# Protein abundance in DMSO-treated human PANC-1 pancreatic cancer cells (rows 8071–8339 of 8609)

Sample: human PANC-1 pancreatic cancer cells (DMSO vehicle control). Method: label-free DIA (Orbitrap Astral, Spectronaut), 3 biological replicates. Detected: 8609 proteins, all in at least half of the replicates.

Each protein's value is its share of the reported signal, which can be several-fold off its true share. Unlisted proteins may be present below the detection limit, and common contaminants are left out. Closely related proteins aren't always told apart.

8071. PPP2R3B (Serine/threonine-protein phosphatase 2A regulatory subunit B'' subunit beta) [Q9Y5P8] [2.1 ppm]
8072. DAAM1 (Disheveled-associated activator of morphogenesis 1) [Q9Y4D1] [2.1 ppm]
8073. THNSL2 (Threonine synthase-like 2) [Q86YJ6] [2.1 ppm]
8074. UNC93B1 (Protein unc-93 homolog B1) [Q9H1C4] [2.1 ppm]
8075. L3MBTL3 (Lethal(3)malignant brain tumor-like protein 3) [Q96JM7] [2.1 ppm]
8076. TRAK2 (Trafficking kinesin-binding protein 2) [O60296] [2.1 ppm]
8077. SPTBN2 (Spectrin beta chain, non-erythrocytic 2) [O15020] [2.1 ppm]
8078. E2F6 (Transcription factor E2F6) [O75461] [2.1 ppm]
8079. CCDC8 (Coiled-coil domain-containing protein 8) [Q9H0W5] [2.1 ppm]
8080. SLX4IP (Protein SLX4IP) [Q5VYV7] [2.1 ppm]
8081. SLC35A5 (UDP-sugar transporter protein SLC35A5) [Q9BS91] [2.1 ppm]
8082. SLC30A4 (Probable proton-coupled zinc antiporter SLC30A4) [O14863] [2.1 ppm]
8083. CCDC126 (Coiled-coil domain-containing protein 126) [Q96EE4] [2.1 ppm]
8084. MID2 (Probable E3 ubiquitin-protein ligase MID2) [Q9UJV3] [2.1 ppm]
8085. PER1 (Period circadian protein homolog 1) [O15534] [2.1 ppm]
8086. CACNB3 (Voltage-dependent L-type calcium channel subunit beta-3) [P54284] [2.1 ppm]
8087. RNF8 (E3 ubiquitin-protein ligase RNF8) [O76064] [2.1 ppm]
8088. MPP2 (MAGUK p55 subfamily member 2) [Q14168] [2.1 ppm]
8089. NDRG4 (Protein NDRG4) [Q9ULP0] [2.1 ppm]
8090. LMLN (Leishmanolysin-like peptidase) [Q96KR4] [2.1 ppm]
8091. MXRA5 (Matrix-remodeling-associated protein 5) [Q9NR99] [2.1 ppm]
8092. NTN1 (Netrin-1) [O95631] [2.1 ppm]
8093. UBALD1 (UBA-like domain-containing protein 1) [Q8TB05] [2.1 ppm]
8094. LRRK1 (Leucine-rich repeat serine/threonine-protein kinase 1) [Q38SD2] [2.1 ppm]
8095. ABLIM3 (Actin-binding LIM protein 3) [O94929] [2.1 ppm]
8096. ATP2A3 (Sarcoplasmic/endoplasmic reticulum calcium ATPase 3) [Q93084] [2.1 ppm]
8097. SKIL (Ski-like protein) [P12757] [2 ppm]
8098. RIN3 (Ras and Rab interactor 3) [Q8TB24] [2 ppm]
8099. NBL1 (Neuroblastoma suppressor of tumorigenicity 1) [P41271] [2 ppm]
8100. ZNF16 (Zinc finger protein 16) [P17020] [2 ppm]
8101. HYCC1 (Hyccin) [Q9BYI3] [2 ppm]
8102. TMCC1 (Transmembrane and coiled-coil domains protein 1) [O94876] [2 ppm]
8103. TFAP4 (Transcription factor AP-4) [Q01664] [2 ppm]
8104. PALB2 (Partner and localizer of BRCA2) [Q86YC2] [2 ppm]
8105. MCOLN2 (Mucolipin-2) [Q8IZK6] [2 ppm]
8106. TAF1C (TATA box-binding protein-associated factor RNA polymerase I subunit C) [Q15572] [2 ppm]
8107. DET1 (DET1 homolog) [Q7L5Y6] [2 ppm]
8108. CEP135 (Centrosomal protein of 135 kDa) [Q66GS9] [2 ppm]
8109. NTAQ1 (Protein N-terminal glutamine amidohydrolase) [Q96HA8] [2 ppm]
8110. FKBP1B (Peptidyl-prolyl cis-trans isomerase FKBP1B) [P68106] [2 ppm]
8111. IGF2 (Insulin-like growth factor 2) [P01344] [2 ppm]
8112. RNF111 (E3 ubiquitin-protein ligase Arkadia) [Q6ZNA4] [2 ppm]
8113. FOXO3B (Forkhead box protein O3B) [A0A2Z4LIS9] [2 ppm]
8114. SLC35F5 (Solute carrier family 35 member F5) [Q8WV83] [2 ppm]
8115. DLG4 (Disks large homolog 4) [P78352] [2 ppm]
8116. PLD2 (Phospholipase D2) [O14939] [2 ppm]
8117. DENND1A (DENN domain-containing protein 1A) [Q8TEH3] [2 ppm]
8118. EPC2 (Enhancer of polycomb homolog 2) [Q52LR7] [2 ppm]
8119. DOLK (Dolichol kinase) [Q9UPQ8] [2 ppm]
8120. MFSD6 (Major facilitator superfamily domain-containing protein 6) [Q6ZSS7] [2 ppm]
8121. ZNF202 (Zinc finger protein 202) [O95125] [2 ppm]
8122. ZNF470/ZNF583 (Zinc finger protein 470) [Q6ECI4] [2 ppm]
8123. MBD6 (Methyl-CpG-binding domain protein 6) [Q96DN6] [2 ppm]
8124. RPL39/RPL39P5 (Large ribosomal subunit protein eL39) [P62891] [2 ppm]
8125. MYO5C (Unconventional myosin-Vc) [Q9NQX4] [2 ppm]
8126. GTF2IRD2B/GTF2IRD2 (General transcription factor II-I repeat domain-containing protein 2B) [Q6EKJ0] [2 ppm]
8127. TMPRSS2 (Transmembrane protease serine 2) [O15393] [2 ppm]
8128. FLYWCH1 (FLYWCH-type zinc finger-containing protein 1) [Q4VC44] [2 ppm]
8129. KLHL25 (Kelch-like protein 25) [Q9H0H3] [2 ppm]
8130. ZC3H12A (Endoribonuclease ZC3H12A) [Q5D1E8] [2 ppm]
8131. CNN1 (Calponin-1) [P51911] [1.9 ppm]
8132. VWA5A (von Willebrand factor A domain-containing protein 5A) [O00534] [1.9 ppm]
8133. B4GALT3 (Beta-1,4-galactosyltransferase 3) [O60512] [1.9 ppm]
8134. ZNF608 (Zinc finger protein 608) [Q9ULD9] [1.9 ppm]
8135. PLEKHA5 (Pleckstrin homology domain-containing family A member 5) [Q9HAU0] [1.9 ppm]
8136. AKIRIN2 (Akirin-2) [Q53H80] [1.9 ppm]
8137. TIMP2 (Metalloproteinase inhibitor 2) [P16035] [1.9 ppm]
8138. NIN (Ninein) [Q8N4C6] [1.9 ppm]
8139. ZBTB3 (Zinc finger and BTB domain-containing protein 3) [Q9H5J0] [1.9 ppm]
8140. LMBR1 (Limb region 1 protein homolog) [Q8WVP7] [1.9 ppm]
8141. CENPVL1/CENPVL3/CENPVL2 (Centromere protein V-like protein 1) [A0A0U1RR11] [1.9 ppm]
8142. COLGALT2 (Procollagen galactosyltransferase 2) [Q8IYK4] [1.9 ppm]
8143. TLCD1 (TLC domain-containing protein 1) [Q96CP7] [1.9 ppm]
8144. ZNF749 (Zinc finger protein 749) [O43361] [1.9 ppm]
8145. TMEM94 (Transmembrane protein 94) [Q12767] [1.9 ppm]
8146. TRMT12 (tRNA wybutosine-synthesizing protein 2 homolog) [Q53H54] [1.9 ppm]
8147. FBH1 (F-box DNA helicase 1) [Q8NFZ0] [1.9 ppm]
8148. PHLDB2 (Pleckstrin homology-like domain family B member 2) [Q86SQ0] [1.9 ppm]
8149. GPCPD1 (Glycerophosphocholine phosphodiesterase GPCPD1) [Q9NPB8] [1.9 ppm]
8150. SAMD9L (Sterile alpha motif domain-containing protein 9-like) [Q8IVG5] [1.9 ppm]
8151. CRISPLD2 (Cysteine-rich secretory protein LCCL domain-containing 2) [Q9H0B8] [1.9 ppm]
8152. DSCAML1 (Cell adhesion molecule DSCAML1) [Q8TD84] [1.9 ppm]
8153. SMPDL3B (Acid sphingomyelinase-like phosphodiesterase 3b) [Q92485] [1.9 ppm]
8154. STC2 (Stanniocalcin-2) [O76061] [1.9 ppm]
8155. FAM193A (Protein FAM193A) [P78312] [1.9 ppm]
8156. STAP2 (Signal-transducing adaptor protein 2) [Q9UGK3] [1.9 ppm]
8157. SP110 (Sp110 nuclear body protein) [Q9HB58] [1.9 ppm]
8158. LRRC8B (Volume-regulated anion channel subunit LRRC8B) [Q6P9F7] [1.9 ppm]
8159. RXYLT1 (Ribitol-5-phosphate xylosyltransferase 1) [Q9Y2B1] [1.9 ppm]
8160. THSD4 (Thrombospondin type-1 domain-containing protein 4) [Q6ZMP0] [1.9 ppm]
8161. KBTBD7 (Kelch repeat and BTB domain-containing protein 7) [Q8WVZ9] [1.9 ppm]
8162. CORO2A (Coronin-2A) [Q92828] [1.9 ppm]
8163. BRIP1 (Fanconi anemia group J protein) [Q9BX63] [1.9 ppm]
8164. KAZN (Kazrin) [Q674X7] [1.9 ppm]
8165. EXOG (Nuclease EXOG, mitochondrial) [Q9Y2C4] [1.9 ppm]
8166. TSPAN14 (Tetraspanin-14) [Q8NG11] [1.9 ppm]
8167. JMJD7 (Bifunctional peptidase and (3S)-lysyl hydroxylase JMJD7) [P0C870] [1.9 ppm]
8168. PWWP2A (PWWP domain-containing protein 2A) [Q96N64] [1.9 ppm]
8169. REST (RE1-silencing transcription factor) [Q13127] [1.9 ppm]
8170. TOB1 (Protein Tob1) [P50616] [1.9 ppm]
8171. ZUP1 (Zinc finger-containing ubiquitin peptidase 1) [Q96AP4] [1.8 ppm]
8172. ACVR1B (Activin receptor type-1B) [P36896] [1.8 ppm]
8173. EFHC1 (EF-hand domain-containing protein 1) [Q5JVL4] [1.8 ppm]
8174. DMWD (Dystrophia myotonica WD repeat-containing protein) [Q09019] [1.8 ppm]
8175. SIGMAR1 (Sigma non-opioid intracellular receptor 1) [Q99720] [1.8 ppm]
8176. RHOD (Rho-related GTP-binding protein RhoD) [O00212] [1.8 ppm]
8177. ZNF829 (Zinc finger protein 829) [Q3KNS6] [1.8 ppm]
8178. ZNF362 (Zinc finger protein 362) [Q5T0B9] [1.8 ppm]
8179. GJC1 (Gap junction gamma-1 protein) [P36383] [1.8 ppm]
8180. ZNF408 (Zinc finger protein 408) [Q9H9D4] [1.8 ppm]
8181. CNNM1 (Metal transporter CNNM1) [Q9NRU3] [1.8 ppm]
8182. GBX2 (Homeobox protein GBX-2) [P52951] [1.8 ppm]
8183. CCDC14 (Coiled-coil domain-containing protein 14) [Q49A88] [1.8 ppm]
8184. SGCE (Epsilon-sarcoglycan) [O43556] [1.8 ppm]
8185. TMCO6 (Transmembrane and coiled-coil domain-containing protein 6) [Q96DC7] [1.8 ppm]
8186. SPSB1 (SPRY domain-containing SOCS box protein 1) [Q96BD6] [1.8 ppm]
8187. FOXM1 (Forkhead box protein M1) [Q08050] [1.8 ppm]
8188. TOB2 (Protein Tob2) [Q14106] [1.8 ppm]
8189. SH3BP5 (SH3 domain-binding protein 5) [O60239] [1.8 ppm]
8190. PRRG1 (Transmembrane gamma-carboxyglutamic acid protein 1) [O14668] [1.8 ppm]
8191. ELF2 (ETS-related transcription factor Elf-2) [Q15723] [1.8 ppm]
8192. PDCD7 (Programmed cell death protein 7) [Q8N8D1] [1.8 ppm]
8193. SLC25A21 (Mitochondrial 2-oxodicarboxylate carrier) [Q9BQT8] [1.8 ppm]
8194. RAB26 (Ras-related protein Rab-26) [Q9ULW5] [1.8 ppm]
8195. PAN2 (PAN2-PAN3 deadenylation complex catalytic subunit PAN2) [Q504Q3] [1.8 ppm]
8196. TAB3 (TGF-beta-activated kinase 1 and MAP3K7-binding protein 3) [Q8N5C8] [1.8 ppm]
8197. RAET1L/RAET1G/ULBP2 (UL16-binding protein 6) [Q5VY80] [1.8 ppm]
8198. FRMD6 (FERM domain-containing protein 6) [Q96NE9] [1.8 ppm]
8199. TRPM4 (Transient receptor potential cation channel subfamily M member 4) [Q8TD43] [1.8 ppm]
8200. COL9A3 (Collagen alpha-3(IX) chain) [Q14050] [1.8 ppm]
8201. CDC6 (Cell division control protein 6 homolog) [Q99741] [1.8 ppm]
8202. DIP2C (Disco-interacting protein 2 homolog C) [Q9Y2E4] [1.8 ppm]
8203. FAM135A (Protein FAM135A) [Q9P2D6] [1.8 ppm]
8204. RALGAPA2 (Ral GTPase-activating protein subunit alpha-2) [Q2PPJ7] [1.8 ppm]
8205. NPRL2 (GATOR1 complex protein NPRL2) [Q8WTW4] [1.7 ppm]
8206. ACTN2 (Alpha-actinin-2) [P35609] [1.7 ppm]
8207. RESF1 (Retroelement silencing factor 1) [Q9HCM1] [1.7 ppm]
8208. LIAT1 (Protein LIAT1) [Q6ZQX7] [1.7 ppm]
8209. FSTL1 (Follistatin-related protein 1) [Q12841] [1.7 ppm]
8210. PLEKHB2 (Pleckstrin homology domain-containing family B member 2) [Q96CS7] [1.7 ppm]
8211. EPB41L4B (Band 4.1-like protein 4B) [Q9H329] [1.7 ppm]
8212. ICA1L (Islet cell autoantigen 1-like protein) [Q8NDH6] [1.7 ppm]
8213. RECK (Reversion-inducing cysteine-rich protein with Kazal motifs) [O95980] [1.7 ppm]
8214. SPHK1 (Sphingosine kinase 1) [Q9NYA1] [1.7 ppm]
8215. CTSF (Cathepsin F) [Q9UBX1] [1.7 ppm]
8216. BORA (Protein aurora borealis) [Q6PGQ7] [1.7 ppm]
8217. ZNF688 (Zinc finger protein 688) [P0C7X2] [1.7 ppm]
8218. HYKK (Hydroxylysine kinase) [A2RU49] [1.7 ppm]
8219. SERPINI1 (Neuroserpin) [Q99574] [1.7 ppm]
8220. LRRC15 (Leucine-rich repeat-containing protein 15) [Q8TF66] [1.7 ppm]
8221. SMIM8 (Small integral membrane protein 8) [Q96KF7] [1.7 ppm]
8222. PLPP1 (Phospholipid phosphatase 1) [O14494] [1.7 ppm]
8223. PRKD1 (Serine/threonine-protein kinase D1) [Q15139] [1.7 ppm]
8224. TIGD5 (Tigger transposable element-derived protein 5) [Q53EQ6] [1.7 ppm]
8225. WDR25 (WD repeat-containing protein 25) [Q64LD2] [1.7 ppm]
8226. TSPAN6 (Tetraspanin-6) [O43657] [1.7 ppm]
8227. SLC35A3 (UDP-N-acetylglucosamine transporter) [Q9Y2D2] [1.7 ppm]
8228. ACOT11 (Acyl-coenzyme A thioesterase 11) [Q8WXI4] [1.7 ppm]
8229. GPATCH3 (G patch domain-containing protein 3) [Q96I76] [1.7 ppm]
8230. IRF5 (Interferon regulatory factor 5) [Q13568] [1.7 ppm]
8231. RAD51D (DNA repair protein RAD51 homolog 4) [O75771] [1.6 ppm]
8232. LBHD1 (LBH domain-containing protein 1) [Q9BQE6] [1.6 ppm]
8233. PRR36 (Proline-rich protein 36) [Q9H6K5] [1.6 ppm]
8234. GPR108 (Protein GPR108) [Q9NPR9] [1.6 ppm]
8235. DACT2 (Dapper homolog 2) [Q5SW24] [1.6 ppm]
8236. NOTCH1 (Neurogenic locus notch homolog protein 1) [P46531] [1.6 ppm]
8237. MID1IP1 (Mid1-interacting protein 1) [Q9NPA3] [1.6 ppm]
8238. CTDSP2 (Carboxy-terminal domain RNA polymerase II polypeptide A small phosphatase 2) [O14595] [1.6 ppm]
8239. SIRT7 (NAD-dependent protein deacetylase sirtuin-7) [Q9NRC8] [1.6 ppm]
8240. ESCO2 (N-acetyltransferase ESCO2) [Q56NI9] [1.6 ppm]
8241. FGFR1 (Fibroblast growth factor receptor 1) [P11362] [1.6 ppm]
8242. SGO1 (Shugoshin 1) [Q5FBB7] [1.6 ppm]
8243. ZNF771 (Zinc finger protein 771) [Q7L3S4] [1.6 ppm]
8244. THSD7A (Thrombospondin type-1 domain-containing protein 7A) [Q9UPZ6] [1.6 ppm]
8245. RNF6 (E3 ubiquitin-protein ligase RNF6) [Q9Y252] [1.6 ppm]
8246. EPHA5 (Ephrin type-A receptor 5) [P54756] [1.6 ppm]
8247. FCSK (L-fucose kinase) [Q8N0W3] [1.6 ppm]
8248. TNS2 (Tensin-2) [Q63HR2] [1.6 ppm]
8249. KLHL21 (Kelch-like protein 21) [Q9UJP4] [1.6 ppm]
8250. BMPR1B (Bone morphogenetic protein receptor type-1B) [O00238] [1.6 ppm]
8251. ZBTB17 (Zinc finger and BTB domain-containing protein 17) [Q13105] [1.6 ppm]
8252. LCA5 (Lebercilin) [Q86VQ0] [1.6 ppm]
8253. CCND3 (G1/S-specific cyclin-D3) [P30281] [1.6 ppm]
8254. CLCN6 (H(+)/Cl(-) exchange transporter 6) [P51797] [1.6 ppm]
8255. ZNF417 (Zinc finger protein 417) [Q8TAU3] [1.6 ppm]
8256. F13A1 (Coagulation factor XIII A chain) [P00488] [1.6 ppm]
8257. TMEM175 (Endosomal/lysosomal proton channel TMEM175) [Q9BSA9] [1.6 ppm]
8258. CDKN2D (Cyclin-dependent kinase 4 inhibitor D) [P55273] [1.6 ppm]
8259. NDFIP2 (NEDD4 family-interacting protein 2) [Q9NV92] [1.6 ppm]
8260. SGK3 (Serine/threonine-protein kinase Sgk3) [Q96BR1] [1.6 ppm]
8261. ZNF652 (Zinc finger protein 652) [Q9Y2D9] [1.6 ppm]
8262. RFESD (Rieske domain-containing protein) [Q8TAC1] [1.6 ppm]
8263. HES1 (Transcription factor HES-1) [Q14469] [1.6 ppm]
8264. ID3 (DNA-binding protein inhibitor ID-3) [Q02535] [1.6 ppm]
8265. GCHFR (GTP cyclohydrolase 1 feedback regulatory protein) [P30047] [1.6 ppm]
8266. SNAPC1 (snRNA-activating protein complex subunit 1) [Q16533] [1.6 ppm]
8267. PIDD1 (p53-induced death domain-containing protein 1) [Q9HB75] [1.6 ppm]
8268. KAT14 (Cysteine-rich protein 2-binding protein) [Q9H8E8] [1.6 ppm]
8269. CSNK1G2 (Casein kinase I isoform gamma-2) [P78368] [1.6 ppm]
8270. RFXAP (Regulatory factor X-associated protein) [O00287] [1.5 ppm]
8271. GPC4 (Glypican-4) [O75487] [1.5 ppm]
8272. PCDHA12 (Protocadherin alpha-12) [Q9UN75] [1.5 ppm]
8273. PHTF2 (Protein PHTF2) [Q8N3S3] [1.5 ppm]
8274. SEMA7A (Semaphorin-7A) [O75326] [1.5 ppm]
8275. C1QTNF6 (Complement C1q tumor necrosis factor-related protein 6) [Q9BXI9] [1.5 ppm]
8276. DOT1L (Histone-lysine N-methyltransferase, H3 lysine-79 specific) [Q8TEK3] [1.5 ppm]
8277. FHIP2B (FHF complex subunit HOOK-interacting protein 2B) [Q86V87] [1.5 ppm]
8278. SLC6A9 (Sodium- and chloride-dependent glycine transporter 1) [P48067] [1.5 ppm]
8279. BCAS1 (Breast carcinoma-amplified sequence 1) [O75363] [1.5 ppm]
8280. IL27RA (Interleukin-27 receptor subunit alpha) [Q6UWB1] [1.5 ppm]
8281. ESCO1 (N-acetyltransferase ESCO1) [Q5FWF5] [1.5 ppm]
8282. ABHD18 (Protein ABHD18) [Q0P651] [1.5 ppm]
8283. ZNF689 (Zinc finger protein 689) [Q96CS4] [1.5 ppm]
8284. PIGL (N-acetylglucosaminyl-phosphatidylinositol de-N-acetylase) [Q9Y2B2] [1.5 ppm]
8285. TSPYL2 (Testis-specific Y-encoded-like protein 2) [Q9H2G4] [1.5 ppm]
8286. BACH1 (Transcription regulator protein BACH1) [O14867] [1.5 ppm]
8287. CDCA7L (Cell division cycle-associated 7-like protein) [Q96GN5] [1.5 ppm]
8288. ZRSR2P1/ZRSR2 (U2 small nuclear ribonucleoprotein auxiliary factor 35 kDa subunit-related protein 1) [Q15695] [1.5 ppm]
8289. CBLB (E3 ubiquitin-protein ligase CBL-B) [Q13191] [1.5 ppm]
8290. PITPNM2 (Membrane-associated phosphatidylinositol transfer protein 2) [Q9BZ72] [1.5 ppm]
8291. SH3BP2 (SH3 domain-binding protein 2) [P78314] [1.5 ppm]
8292. PEX12 (Peroxisome assembly protein 12) [O00623] [1.5 ppm]
8293. MFSD12 (Major facilitator superfamily domain-containing protein 12) [Q6NUT3] [1.5 ppm]
8294. C16orf87 (UPF0547 protein C16orf87) [Q6PH81] [1.5 ppm]
8295. NARF (Nuclear prelamin A recognition factor) [Q9UHQ1] [1.5 ppm]
8296. METTL4 (N(6)-adenine-specific methyltransferase METTL4) [Q8N3J2] [1.5 ppm]
8297. E2F5 (Transcription factor E2F5) [Q15329] [1.5 ppm]
8298. VCPKMT (Protein N-lysine methyltransferase METTL21D) [Q9H867] [1.5 ppm]
8299. MIER2 (Mesoderm induction early response protein 2) [Q8N344] [1.5 ppm]
8300. IFT52 (Intraflagellar transport protein 52 homolog) [Q9Y366] [1.5 ppm]
8301. HTRA1 (Serine protease HTRA1) [Q92743] [1.5 ppm]
8302. KLHL15 (Kelch-like protein 15) [Q96M94] [1.5 ppm]
8303. TMEM184B (Transmembrane protein 184B) [Q9Y519] [1.5 ppm]
8304. NIBAN1 (Protein Niban 1) [Q9BZQ8] [1.5 ppm]
8305. RPGRIP1L (Protein fantom) [Q68CZ1] [1.5 ppm]
8306. FAM43A (Protein FAM43A) [Q8N2R8] [1.5 ppm]
8307. RFX7 (DNA-binding protein RFX7) [Q2KHR2] [1.5 ppm]
8308. TBKBP1 (TANK-binding kinase 1-binding protein 1) [A7MCY6] [1.5 ppm]
8309. RHBDD1 (Rhomboid-related protein 4) [Q8TEB9] [1.5 ppm]
8310. PPRC1 (Peroxisome proliferator-activated receptor gamma coactivator-related protein 1) [Q5VV67] [1.5 ppm]
8311. ENTPD7 (Ectonucleoside triphosphate diphosphohydrolase 7) [Q9NQZ7] [1.4 ppm]
8312. SDC2 (Syndecan-2) [P34741] [1.4 ppm]
8313. MGAT5B (Alpha-1,6-mannosylglycoprotein 6-beta-N-acetylglucosaminyltransferase B) [Q3V5L5] [1.4 ppm]
8314. HGSNAT (Heparan-alpha-glucosaminide N-acetyltransferase) [Q68CP4] [1.4 ppm]
8315. SZT2 (KICSTOR complex protein SZT2) [Q5T011] [1.4 ppm]
8316. TTC12 (Tetratricopeptide repeat protein 12) [Q9H892] [1.4 ppm]
8317. EOLA1/EOLA2 (Protein EOLA1) [Q8TE69] [1.4 ppm]
8318. DAB2 (Disabled homolog 2) [P98082] [1.4 ppm]
8319. ZFHX3 (Zinc finger homeobox protein 3) [Q15911] [1.4 ppm]
8320. MSANTD4 (Myb/SANT-like DNA-binding domain-containing protein 4) [Q8NCY6] [1.4 ppm]
8321. CARMIL1 (F-actin-uncapping protein LRRC16A) [Q5VZK9] [1.4 ppm]
8322. NAAA (N-acylethanolamine-hydrolyzing acid amidase) [Q02083] [1.4 ppm]
8323. PHC1 (Polyhomeotic-like protein 1) [P78364] [1.4 ppm]
8324. FAM118A (Protein FAM118A) [Q9NWS6] [1.4 ppm]
8325. ZDHHC12 (Palmitoyltransferase ZDHHC12) [Q96GR4] [1.4 ppm]
8326. ANKRD26 (Ankyrin repeat domain-containing protein 26) [Q9UPS8] [1.4 ppm]
8327. EXTL3 (Exostosin-like 3) [O43909] [1.4 ppm]
8328. ZNF385A (Zinc finger protein 385A) [Q96PM9] [1.4 ppm]
8329. RTN4R (Reticulon-4 receptor) [Q9BZR6] [1.4 ppm]
8330. TCEAL8 (Transcription elongation factor A protein-like 8) [Q8IYN2] [1.4 ppm]
8331. OSBP2 (Oxysterol-binding protein 2) [Q969R2] [1.4 ppm]
8332. PLEKHH2 (Pleckstrin homology domain-containing family H member 2) [Q8IVE3] [1.4 ppm]
8333. ZNF672 (Zinc finger protein 672) [Q499Z4] [1.4 ppm]
8334. SAMD11 (Sterile alpha motif domain-containing protein 11) [Q96NU1] [1.4 ppm]
8335. SKAP2 (Src kinase-associated phosphoprotein 2) [O75563] [1.4 ppm]
8336. FRS2 (Fibroblast growth factor receptor substrate 2) [Q8WU20] [1.4 ppm]
8337. SCUBE3 (Signal peptide, CUB and EGF-like domain-containing protein 3) [Q8IX30] [1.4 ppm]
8338. SH2B3 (SH2B adapter protein 3) [Q9UQQ2] [1.4 ppm]
8339. ZMAT3 (Zinc finger matrin-type protein 3) [Q9HA38] [1.4 ppm]